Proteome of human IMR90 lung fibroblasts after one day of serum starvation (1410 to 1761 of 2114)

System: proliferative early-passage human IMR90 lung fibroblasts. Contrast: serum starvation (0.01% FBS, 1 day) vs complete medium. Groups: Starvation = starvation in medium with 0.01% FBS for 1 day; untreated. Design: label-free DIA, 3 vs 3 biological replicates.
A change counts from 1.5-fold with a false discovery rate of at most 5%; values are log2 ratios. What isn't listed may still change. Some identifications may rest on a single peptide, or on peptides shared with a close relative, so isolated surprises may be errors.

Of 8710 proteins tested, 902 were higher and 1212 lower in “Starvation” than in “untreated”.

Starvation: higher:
gene name,protein name,log2 ratio,same direction in
SLC39A11,Zinc transporter ZIP11,+0.7,3/3
CFAP410,Cilia- and flagella-associated protein 410,+0.7,3/3
NT5C2,Cytosolic purine 5'-nucleotidase,+0.7,3/3
BPGM,Bisphosphoglycerate mutase,+0.7,3/3
DNAL4,Dynein axonemal light chain 4,+0.7,3/3
ACAA1,"3-ketoacyl-CoA thiolase, peroxisomal",+0.7,3/3
NME3,Nucleoside diphosphate kinase 3,+0.7,3/3
PGM5,Phosphoglucomutase-like protein 5,+0.7,3/3
FNTB,Protein farnesyltransferase subunit beta,+0.7,3/3
ABCC4,ATP-binding cassette sub-family C member 4,+0.7,3/3
RCHY1,RING finger and CHY zinc finger domain-containing protein 1,+0.7,3/3
RASGRF2,Ras-specific guanine nucleotide-releasing factor 2,+0.7,3/3
PRUNE1,Exopolyphosphatase PRUNE1,+0.7,3/3
NCKIPSD,NCK-interacting protein with SH3 domain,+0.7,3/3
DCXR,L-xylulose reductase,+0.7,3/3
TRIOBP,TRIO and F-actin-binding protein,+0.7,3/3
TRADD,Tumor necrosis factor receptor type 1-associated DEATH domain protein,+0.7,3/3
FAT1,Protocadherin Fat 1,+0.7,3/3
PPCS,Phosphopantothenate--cysteine ligase,+0.7,3/3
MLYCD,"Malonyl-CoA decarboxylase, mitochondrial",+0.7,3/3
ACVR1,Activin receptor type-1,+0.7,3/3
SNX21,Sorting nexin-21,+0.7,3/3
BCAT2,"Branched-chain-amino-acid aminotransferase, mitochondrial",+0.7,3/3
CTSL,Procathepsin L,+0.7,3/3
ISOC2,Isochorismatase domain-containing protein 2,+0.7,3/3
PANK1,Pantothenate kinase 1,+0.7,2/2
ASMTL,Probable bifunctional dTTP/UTP pyrophosphatase/methyltransferase protein,+0.7,3/3
NRBP2,Nuclear receptor-binding protein 2,+0.7,3/3
AKR7A2,Aflatoxin B1 aldehyde reductase member 2,+0.7,3/3
FAP,Prolyl endopeptidase FAP,+0.7,3/3
GGPS1,Geranylgeranyl pyrophosphate synthase,+0.7,3/3
FLRT2,Leucine-rich repeat transmembrane protein FLRT2,+0.7,3/3
AHCYL2,Adenosylhomocysteinase 3,+0.7,3/3
CADM1,Cell adhesion molecule 1,+0.7,3/3
CRAT,Carnitine O-acetyltransferase,+0.7,3/3
HFE,Hereditary hemochromatosis protein,+0.7,3/3
MECP2,Methyl-CpG-binding protein 2,+0.7,3/3
FAM98C,Protein FAM98C,+0.7,3/3
GSDME,Gasdermin-E,+0.7,3/3
HIP1R,Huntingtin-interacting protein 1-related protein,+0.7,3/3
PAG1,Phosphoprotein associated with glycosphingolipid-enriched microdomains 1,+0.7,3/3
VAT1,Synaptic vesicle membrane protein VAT-1 homolog,+0.7,3/3
NDUFA1,NADH dehydrogenase [ubiquinone] 1 alpha subcomplex subunit 1,+0.7,3/3
EHBP1,EH domain-binding protein 1,+0.7,3/3
LARP6,La-related protein 6,+0.7,3/3
CACNA2D1,Voltage-dependent calcium channel subunit alpha-2/delta-1,+0.7,3/3
SQOR,"Sulfide:quinone oxidoreductase, mitochondrial",+0.7,3/3
GSTK1,Glutathione S-transferase kappa 1,+0.7,3/3
GRAMD4,GRAM domain-containing protein 4,+0.7,3/3
PSMB8,Proteasome subunit beta type-8,+0.7,3/3
AK3,"GTP:AMP phosphotransferase AK3, mitochondrial",+0.7,3/3
PGGT1B,Geranylgeranyl transferase type-1 subunit beta,+0.7,3/3
CA13,Carbonic anhydrase 13,+0.7,3/3
IARS1,"Isoleucine--tRNA ligase, cytoplasmic",+0.7,3/3
FARP1,"FERM, ARHGEF and pleckstrin domain-containing protein 1",+0.7,3/3
PGGHG,Protein-glucosylgalactosylhydroxylysine glucosidase,+0.7,3/3
PLPBP,Pyridoxal phosphate homeostasis protein,+0.7,3/3
DPYSL3,Dihydropyrimidinase-related protein 3,+0.7,3/3
ZC3HAV1L,Zinc finger CCCH-type antiviral protein 1-like,+0.7,3/3
DLG1,Disks large homolog 1,+0.7,3/3
NADK2,"NAD kinase 2, mitochondrial",+0.7,3/3
LTBP1,Latent-transforming growth factor beta-binding protein 1,+0.7,3/3
SEPTIN5,Septin-5,+0.7,3/3
LRRC28,Leucine-rich repeat-containing protein 28,+0.7,2/2
FBXO17,F-box only protein 17,+0.7,3/3
ADAM17,Disintegrin and metalloproteinase domain-containing protein 17,+0.7,3/3
CMAS,N-acylneuraminate cytidylyltransferase,+0.7,3/3
SNX33,Sorting nexin-33,+0.7,3/3
OSGIN1,Oxidative stress-induced growth inhibitor 1,+0.7,3/3
RAB2B,Ras-related protein Rab-2B,+0.7,3/3
HEG1,Protein HEG homolog 1,+0.7,3/3
PI4K2A,Phosphatidylinositol 4-kinase type 2-alpha,+0.7,3/3
TSPO,,+0.7,3/3
RTN4,Reticulon-4,+0.7,3/3
PGLS,6-phosphogluconolactonase,+0.7,3/3
CEBPB,CCAAT/enhancer-binding protein beta,+0.7,3/3
MAGED4B,,+0.7,3/3
ATP5IF1,"ATPase inhibitor, mitochondrial",+0.7,3/3
SCAI,Protein SCAI,+0.7,3/3
DNAJC10,DnaJ homolog subfamily C member 10,+0.7,3/3
CYTH3,Cytohesin-3,+0.7,3/3
NDUFAF6,"NADH dehydrogenase (ubiquinone) complex I, assembly factor 6",+0.7,3/3
TRIM22,E3 ubiquitin-protein ligase TRIM22,+0.7,3/3
TWF2,Twinfilin-2,+0.7,3/3
TNKS1BP1,182 kDa tankyrase-1-binding protein,+0.7,3/3
RMND5A,E3 ubiquitin-protein transferase RMND5A,+0.7,3/3
DNAJB4,DnaJ homolog subfamily B member 4,+0.7,3/3
SDR39U1,Epimerase family protein SDR39U1,+0.7,3/3
REXO2,"Oligoribonuclease, mitochondrial",+0.7,3/3
EPB41L5,Band 4.1-like protein 5,+0.7,3/3
BBS7,BBSome complex member BBS7,+0.7,3/3
ENTPD5,Nucleoside diphosphate phosphatase ENTPD5,+0.7,3/3
PCDH18,Protocadherin-18,+0.7,3/3
BDH1,"D-beta-hydroxybutyrate dehydrogenase, mitochondrial",+0.7,3/3
PARD3B,Partitioning defective 3 homolog B,+0.7,3/3
CPS1,"Carbamoyl-phosphate synthase [ammonia], mitochondrial",+0.7,3/3
IVD,"Isovaleryl-CoA dehydrogenase, mitochondrial",+0.7,3/3
PRKCA,Protein kinase C alpha type,+0.7,3/3
NACAD,NAC-alpha domain-containing protein 1,+0.7,3/3
SNX18,Sorting nexin-18,+0.7,3/3
APOL2,Apolipoprotein L2,+0.7,3/3
DNPEP,Aspartyl aminopeptidase,+0.7,3/3
PIP4K2C,Phosphatidylinositol 5-phosphate 4-kinase type-2 gamma,+0.7,3/3
APP,Amyloid-beta precursor protein,+0.7,3/3
TAPBP,Tapasin,+0.7,3/3
CCDC127,Coiled-coil domain-containing protein 127,+0.7,3/3
GNB5,Guanine nucleotide-binding protein subunit beta-5,+0.7,3/3
PRKAB2,5'-AMP-activated protein kinase subunit beta-2,+0.7,3/3
RIMOC1,RAB7A-interacting MON1-CCZ1 complex subunit 1,+0.7,3/3
RMDN2,Regulator of microtubule dynamics protein 2,+0.7,3/3
SCAND1,SCAN domain-containing protein 1,+0.7,3/3
TMEM41B,Transmembrane protein 41B,+0.7,3/3
GNAI3,Guanine nucleotide-binding protein G(i) subunit alpha-3,+0.7,3/3
MOSPD2,Motile sperm domain-containing protein 2,+0.7,3/3
CHCHD6,MICOS complex subunit MIC25,+0.7,3/3
NAV1,Neuron navigator 1,+0.7,3/3
SHISA4,Protein shisa-4,+0.7,3/3
SPEG,Striated muscle preferentially expressed protein kinase,+0.7,3/3
CCNY,Cyclin-Y,+0.7,3/3
EVL,Ena/VASP-like protein,+0.7,3/3
SERPINH1,Serpin H1,+0.7,3/3
GNS,N-acetylglucosamine-6-sulfatase,+0.7,3/3
FAH,Fumarylacetoacetase,+0.7,3/3
LYPLAL1,Lysophospholipase-like protein 1,+0.7,3/3
EXTL2,Exostosin-like 2,+0.7,3/3
RAB11FIP2,Rab11 family-interacting protein 2,+0.7,3/3
CYBC1,Cytochrome b-245 chaperone 1,+0.7,3/3
ALAD,Delta-aminolevulinic acid dehydratase,+0.7,3/3
DCUN1D3,DCN1-like protein 3,+0.7,3/3
NFKBIE,NF-kappa-B inhibitor epsilon,+0.7,3/3
IREB2,Iron-responsive element-binding protein 2,+0.7,3/3
MLST8,Target of rapamycin complex subunit LST8,+0.7,3/3
SREBF2,Sterol regulatory element-binding protein 2,+0.7,3/3
IGSF8,Immunoglobulin superfamily member 8,+0.7,3/3
LOXL1,Lysyl oxidase homolog 1,+0.7,3/3
TSPAN31,Tetraspanin-31,+0.6,3/3
PEX5,Peroxisomal targeting signal 1 receptor,+0.6,3/3
ACOT2,"Acyl-coenzyme A thioesterase 2, mitochondrial",+0.6,3/3
ACVR2A,Activin receptor type-2A,+0.6,3/3
MYLK,"Myosin light chain kinase, smooth muscle",+0.6,3/3
MAN1C1,"Mannosyl-oligosaccharide 1,2-alpha-mannosidase IC",+0.6,3/3
MIA3,Transport and Golgi organization protein 1 homolog,+0.6,3/3
SSPN,Sarcospan,+0.6,3/3
FGGY,FGGY carbohydrate kinase domain-containing protein,+0.6,3/3
SAT2,Thialysine N-epsilon-acetyltransferase,+0.6,3/3
FECH,"Ferrochelatase, mitochondrial",+0.6,3/3
PBX1,Pre-B-cell leukemia transcription factor 1,+0.6,3/3
HACE1,E3 ubiquitin-protein ligase HACE1,+0.6,3/3
BMP1,Bone morphogenetic protein 1,+0.6,3/3
CRTC1,CREB-regulated transcription coactivator 1,+0.6,3/3
FCSK,L-fucose kinase,+0.6,3/3
DNLZ,DNL-type zinc finger protein,+0.6,3/3
L3HYPDH,Trans-3-hydroxy-L-proline dehydratase,+0.6,3/3
RBP1,Retinol-binding protein 1,+0.6,3/3
HIBADH,"3-hydroxyisobutyrate dehydrogenase, mitochondrial",+0.6,3/3
TMEM192,Transmembrane protein 192,+0.6,3/3
GNAS,,+0.6,3/3
FAS,Tumor necrosis factor receptor superfamily member 6,+0.6,3/3
GRN,Progranulin,+0.6,3/3
MAN2C1,Alpha-mannosidase 2C1,+0.6,3/3
ABCC3,ATP-binding cassette sub-family C member 3,+0.6,3/3
TTC28,Tetratricopeptide repeat protein 28,+0.6,3/3
ARF1,ADP-ribosylation factor 1,+0.6,3/3
INPP1,Inositol polyphosphate 1-phosphatase,+0.6,3/3
NXN,Nucleoredoxin,+0.6,3/3
ELFN2,Protein phosphatase 1 regulatory subunit 29,+0.6,3/3
RGS20,Regulator of G-protein signaling 20,+0.6,3/3
PARP9,Protein mono-ADP-ribosyltransferase PARP9,+0.6,3/3
ALPK2,Alpha-protein kinase 2,+0.6,3/3
WDR59,GATOR2 complex protein WDR59,+0.6,3/3
ARL8A,ADP-ribosylation factor-like protein 8A,+0.6,3/3
DOCK11,Dedicator of cytokinesis protein 11,+0.6,3/3
ZFYVE1,Zinc finger FYVE domain-containing protein 1,+0.6,3/3
NARS1,"Asparagine--tRNA ligase, cytoplasmic",+0.6,3/3
HGSNAT,Heparan-alpha-glucosaminide N-acetyltransferase,+0.6,3/3
NAT14,Probable N-acetyltransferase 14,+0.6,3/3

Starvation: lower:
gene,description,log2 ratio,same direction in
ZNHIT6,Box C/D snoRNA protein 1,-0.8,3/3
PDCD5,Programmed cell death protein 5,-0.8,3/3
DLC1,Rho GTPase-activating protein 7,-0.8,3/3
ARL6IP6,ADP-ribosylation factor-like protein 6-interacting protein 6,-0.8,3/3
MLLT11,Protein AF1q,-0.8,3/3
C1D,Nuclear nucleic acid-binding protein C1D,-0.8,3/3
MEX3A,RNA-binding protein MEX3A,-0.8,3/3
DNAJB5,DnaJ homolog subfamily B member 5,-0.8,3/3
UHMK1,Serine/threonine-protein kinase Kist,-0.8,3/3
RFLNB,Refilin-B,-0.8,3/3
EHMT1,Histone-lysine N-methyltransferase EHMT1,-0.8,3/3
SLC36A4,Neutral amino acid uniporter 4,-0.8,3/3
MKLN1,Muskelin,-0.8,3/3
NOA1,Nitric oxide-associated protein 1,-0.8,3/3
CHD1,Chromodomain-helicase-DNA-binding protein 1,-0.8,3/3
PHAX,Phosphorylated adapter RNA export protein,-0.8,3/3
AAAS,Aladin,-0.8,3/3
C14orf119,Uncharacterized protein C14orf119,-0.8,3/3
CTAG2,Cancer/testis antigen 2,-0.8,3/3
LARP4,La-related protein 4,-0.8,3/3
FASTKD2,"FAST kinase domain-containing protein 2, mitochondrial",-0.8,3/3
NOM1,Nucleolar MIF4G domain-containing protein 1,-0.8,3/3
MED19,Mediator of RNA polymerase II transcription subunit 19,-0.8,3/3
POM121C,Nuclear envelope pore membrane protein POM 121C,-0.8,3/3
CHD4,Chromodomain-helicase-DNA-binding protein 4,-0.8,3/3
TAF1C,TATA box-binding protein-associated factor RNA polymerase I subunit C,-0.8,2/2
MLH1,DNA mismatch repair protein Mlh1,-0.8,3/3
UBE2E2,Ubiquitin-conjugating enzyme E2 E2,-0.8,3/3
SMC3,Structural maintenance of chromosomes protein 3,-0.8,3/3
PCNT,Pericentrin,-0.8,3/3
COA6,Cytochrome c oxidase assembly factor 6 homolog,-0.8,3/3
COL13A1,Collagen alpha-1(XIII) chain,-0.8,3/3
CD109,CD109 antigen,-0.8,3/3
BCCIP,BRCA2 and CDKN1A-interacting protein,-0.8,3/3
ZGPAT,Zinc finger CCCH-type with G patch domain-containing protein,-0.8,3/3
CCNC,Cyclin-C,-0.8,3/3
RPLP2,Large ribosomal subunit protein P2,-0.8,3/3
CLUH,Clustered mitochondria protein homolog,-0.8,3/3
METTL5,rRNA N(6)-adenosine-methyltransferase METTL5,-0.8,3/3
GREM1,Gremlin-1,-0.8,3/3
SDC4,Syndecan-4,-0.8,3/3
DHX33,ATP-dependent RNA helicase DHX33,-0.8,3/3
PRRX1,Paired mesoderm homeobox protein 1,-0.8,3/3
ELL,RNA polymerase II elongation factor ELL,-0.8,3/3
PRDM15,PR domain zinc finger protein 15,-0.8,3/3
B4GALT3,"Beta-1,4-galactosyltransferase 3",-0.8,3/3
PET117,"Protein PET117 homolog, mitochondrial",-0.8,3/3
ARID1A,AT-rich interactive domain-containing protein 1A,-0.8,3/3
FSTL3,Follistatin-related protein 3,-0.8,3/3
AUP1,Lipid droplet-regulating VLDL assembly factor AUP1,-0.8,3/3
TGOLN2,Trans-Golgi network integral membrane protein 2,-0.8,3/3
ESF1,ESF1 homolog,-0.8,3/3
C12orf57,Protein C10,-0.8,3/3
OGFOD1,Prolyl 3-hydroxylase OGFOD1,-0.8,3/3
NSUN6,tRNA (cytosine(72)-C(5))-methyltransferase NSUN6,-0.8,3/3
CLASP2,CLIP-associating protein 2,-0.8,3/3
HMGB2,High mobility group protein B2,-0.8,3/3
POLH,DNA polymerase eta,-0.8,2/2
TRMT6,tRNA (adenine(58)-N(1))-methyltransferase non-catalytic subunit TRM6,-0.8,3/3
PUS7,Pseudouridylate synthase 7 homolog,-0.8,3/3
HDAC5,Histone deacetylase 5,-0.8,3/3
RXRA,Retinoic acid receptor RXR-alpha,-0.8,3/3
PLS1,Plastin-1,-0.8,3/3
TPM1,Tropomyosin alpha-1 chain,-0.8,3/3
ZBTB17,Zinc finger and BTB domain-containing protein 17,-0.8,3/3
DNAL1,Dynein axonemal light chain 1,-0.8,3/3
TM4SF1,Transmembrane 4 L6 family member 1,-0.8,3/3
SELENON,Selenoprotein N,-0.8,3/3
BRAT1,Integrator complex assembly factor BRAT1,-0.8,3/3
FAM76B,Protein FAM76B,-0.8,3/3
PPP2R5C,Serine/threonine-protein phosphatase 2A 56 kDa regulatory subunit gamma isoform,-0.8,3/3
KANK1,KN motif and ankyrin repeat domain-containing protein 1,-0.8,3/3
PSEN2,Presenilin-2,-0.8,3/3
LRP4,Low-density lipoprotein receptor-related protein 4,-0.7,3/3
GSE1,Genetic suppressor element 1,-0.7,3/3
C1orf174,UPF0688 protein C1orf174,-0.7,3/3
TUT1,Speckle targeted PIP5K1A-regulated poly(A) polymerase,-0.7,3/3
KLHL21,Kelch-like protein 21,-0.7,3/3
PSME3IP1,PSME3-interacting protein,-0.7,3/3
FAAP100,Fanconi anemia core complex-associated protein 100,-0.7,3/3
CDH6,Cadherin-6,-0.7,3/3
USP22,Ubiquitin carboxyl-terminal hydrolase 22,-0.7,3/3
TSEN2,tRNA-splicing endonuclease subunit Sen2,-0.7,3/3
L3MBTL3,Lethal(3)malignant brain tumor-like protein 3,-0.7,3/3
ACD,Adrenocortical dysplasia protein homolog,-0.7,3/3
UTP25,U3 small nucleolar RNA-associated protein 25 homolog,-0.7,3/3
SLC9A8,Sodium/hydrogen exchanger 8,-0.7,3/3
ZNF281,Zinc finger protein 281,-0.7,3/3
SHQ1,Protein SHQ1 homolog,-0.7,3/3
RAD21,Double-strand-break repair protein rad21 homolog,-0.7,3/3
TCF3,Transcription factor E2-alpha,-0.7,3/3
CCDC171,Coiled-coil domain-containing protein 171,-0.7,3/3
TASOR2,Protein TASOR 2,-0.7,3/3
C5orf24,UPF0461 protein C5orf24,-0.7,3/3
PARP1,Poly [ADP-ribose] polymerase 1,-0.7,3/3
DYNC2I2,Cytoplasmic dynein 2 intermediate chain 2,-0.7,3/3
COX15,Heme A synthase COX15,-0.7,3/3
MGLL,Monoglyceride lipase,-0.7,3/3
ZNF646,Zinc finger protein 646,-0.7,3/3
XRCC4,DNA repair protein XRCC4,-0.7,3/3
BRD3,Bromodomain-containing protein 3,-0.7,3/3
SORT1,Sortilin,-0.7,3/3
L1RE1,LINE-1 retrotransposable element ORF1 protein,-0.7,3/3
PDCD2L,Programmed cell death protein 2-like,-0.7,3/3
ANKRD52,Serine/threonine-protein phosphatase 6 regulatory ankyrin repeat subunit C,-0.7,3/3
FAM89B,Leucine repeat adapter protein 25,-0.7,3/3
SMARCA4,SWI/SNF-related matrix-associated actin-dependent regulator of chromatin subfamily A member 4,-0.7,3/3
YRDC,Threonylcarbamoyl-AMP synthase,-0.7,3/3
DHX16,Pre-mRNA-splicing factor ATP-dependent RNA helicase DHX16,-0.7,3/3
SLC25A32,Solute carrier family 25 member 32,-0.7,3/3
CLK1,Dual specificity protein kinase CLK1,-0.7,2/2
PLEKHA2,Pleckstrin homology domain-containing family A member 2,-0.7,3/3
CLEC11A,C-type lectin domain family 11 member A,-0.7,3/3
ATPSCKMT,ATP synthase subunit C lysine N-methyltransferase,-0.7,3/3
AAMDC,Mth938 domain-containing protein,-0.7,3/3
ZEB2,Zinc finger E-box-binding homeobox 2,-0.7,3/3
PCOLCE,Procollagen C-endopeptidase enhancer 1,-0.7,3/3
ZNF644,Zinc finger protein 644,-0.7,3/3
FOXP4,Forkhead box protein P4,-0.7,3/3
MCRIP1,Mapk-regulated corepressor-interacting protein 1,-0.7,3/3
RAB3B,Ras-related protein Rab-3B,-0.7,3/3
NSUN3,"tRNA (cytosine(34)-C(5))-methyltransferase, mitochondrial",-0.7,3/3
SPTLC2,Serine palmitoyltransferase 2,-0.7,3/3
MAPK8,Mitogen-activated protein kinase 8,-0.7,3/3
DIMT1,Dimethyladenosine transferase,-0.7,3/3
DHX38,Pre-mRNA-splicing factor ATP-dependent RNA helicase PRP16,-0.7,3/3
MCFD2,Multiple coagulation factor deficiency protein 2,-0.7,3/3
PI15,Peptidase inhibitor 15,-0.7,3/3
SNAPC3,snRNA-activating protein complex subunit 3,-0.7,3/3
TRNAU1AP,tRNA selenocysteine 1-associated protein 1,-0.7,3/3
SPTY2D1,Protein SPT2 homolog,-0.7,3/3
GPKOW,G-patch domain and KOW motifs-containing protein,-0.7,3/3
L3MBTL2,Lethal(3)malignant brain tumor-like protein 2,-0.7,3/3
COX4I1,"Cytochrome c oxidase subunit 4 isoform 1, mitochondrial",-0.7,3/3
KRT7,"Keratin, type II cytoskeletal 7",-0.7,3/3
CD2BP2,CD2 antigen cytoplasmic tail-binding protein 2,-0.7,3/3
BRF1,Transcription factor IIIB 90 kDa subunit,-0.7,3/3
BUD23,18S rRNA (guanine-N(7))-methyltransferase,-0.7,3/3
DOP1B,Protein DOP1B,-0.7,3/3
GFER,FAD-linked sulfhydryl oxidase ALR,-0.7,3/3
C7orf50,,-0.7,3/3
ATR,Serine/threonine-protein kinase ATR,-0.7,3/3
TCF4,Transcription factor 4,-0.7,3/3
CHD8,Chromodomain-helicase-DNA-binding protein 8,-0.7,3/3
ISCA1,"Iron-sulfur cluster assembly 1 homolog, mitochondrial",-0.7,3/3
PIGW,Glucosaminyl-phosphatidylinositol-acyltransferase PIGW,-0.7,3/3
RGPD6,,-0.7,3/3
CGAS,Cyclic GMP-AMP synthase,-0.7,3/3
CHSY3,Chondroitin sulfate synthase 3,-0.7,3/3
NIN,Ninein,-0.7,3/3
SLC25A30,Kidney mitochondrial carrier protein 1,-0.7,3/3
C9orf72,Guanine nucleotide exchange factor C9orf72,-0.7,3/3
TNIP1,TNFAIP3-interacting protein 1,-0.7,3/3
TEAD1,Transcriptional enhancer factor TEF-1,-0.7,3/3
SPINDOC,Spindlin interactor and repressor of chromatin-binding protein,-0.7,3/3
PCM1,Pericentriolar material 1 protein,-0.7,3/3
BRD8,Bromodomain-containing protein 8,-0.7,3/3
CHEK2,Serine/threonine-protein kinase Chk2,-0.7,3/3
AS3MT,Arsenite methyltransferase,-0.7,3/3
TMA16,Translation machinery-associated protein 16,-0.7,3/3
PDCL3,Phosducin-like protein 3,-0.7,3/3
CDK19,Cyclin-dependent kinase 19,-0.7,3/3
NFYB,Nuclear transcription factor Y subunit beta,-0.7,3/3
TIMM8A,Mitochondrial import inner membrane translocase subunit Tim8 A,-0.7,2/2
SMC5,Structural maintenance of chromosomes protein 5,-0.7,3/3
SMARCAD1,SWI/SNF-related matrix-associated actin-dependent regulator of chromatin subfamily A containing DEAD/H box 1,-0.7,3/3
COLGALT2,Procollagen galactosyltransferase 2,-0.7,3/3
RAVER2,Ribonucleoprotein PTB-binding 2,-0.7,3/3
LTO1,Protein LTO1 homolog,-0.7,3/3
TOR4A,Torsin-4A,-0.7,3/3
C2orf69,Mitochondrial protein C2orf69,-0.7,3/3
NSMCE3,Non-structural maintenance of chromosomes element 3 homolog,-0.7,3/3
SMARCA5,SWI/SNF-related matrix-associated actin-dependent regulator of chromatin subfamily A member 5,-0.7,3/3
ECD,Protein ecdysoneless homolog,-0.7,3/3
WRN,Bifunctional 3'-5' exonuclease/ATP-dependent helicase WRN,-0.7,3/3
THAP4,Peroxynitrite isomerase THAP4,-0.7,3/3